== DNA mismatch repair protein MutS (mutS) in Enterococcus faecalis [lcl] ==

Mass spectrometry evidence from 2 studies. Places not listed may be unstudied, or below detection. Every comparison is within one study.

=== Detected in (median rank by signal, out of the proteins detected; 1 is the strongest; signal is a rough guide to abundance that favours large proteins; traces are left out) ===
cultured cells; rank 300 of 1100 (2 studies, 160 to 450)

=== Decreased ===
Enterococcus faecalis OG1RF cultures in BHI broth | 4 h vs 1 h after dilution into fresh BHI | 1.5-fold (n=3)
Enterococcus faecalis OG1RF cultures in BHI broth | 6 h vs 1 h after dilution into fresh BHI | 2.1-fold (n=3)